Title: 4-Vinylguaiacol sulfate

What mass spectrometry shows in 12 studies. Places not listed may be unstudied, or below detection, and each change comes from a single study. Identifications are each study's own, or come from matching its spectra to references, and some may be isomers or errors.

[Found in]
  blood plasma (Homo sapiens) [6 studies]
  urine (Homo sapiens) [2 studies]
  blood plasma (Mus musculus) [2 studies]
  blood serum (Mus musculus) [2 studies]
  blood serum (Homo sapiens) [1 study]
  blood serum (Homo sapiens with Plasmodium falciparum) [1 study]

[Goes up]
  current smokers vs never smokers, in blood plasma of older adults from the COPDGene cohort: 1.7x (n=65)
  Plasmodium falciparum infection vs non-infected, in serum of children from Burkina Faso: 2.1x (n=53)
  STZ plus high-fat diet (STAM) vs control at 4 weeks of age, in serum of male C57BL/6 STAM-model mice at 4 weeks of age: 4x (n=5)